**tardbpa – TAR DNA-binding protein 43, Danio rerio**

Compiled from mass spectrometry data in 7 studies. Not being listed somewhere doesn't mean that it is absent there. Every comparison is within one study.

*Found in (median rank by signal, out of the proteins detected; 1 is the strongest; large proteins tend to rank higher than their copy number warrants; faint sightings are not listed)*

PAC2 cells | no. 190 of 6400 (1 study)
endothelial cells | no. 360 of 2000 (1 study)
larva | no. 990 of 6000 (1 study)
embryo | no. 950 of 3800 (1 study)
heart | no. 730 of 1200 (1 study)
liver | no. 2000 of 5200 (1 study)
sperm | no. 2400 of 4700 (1 study)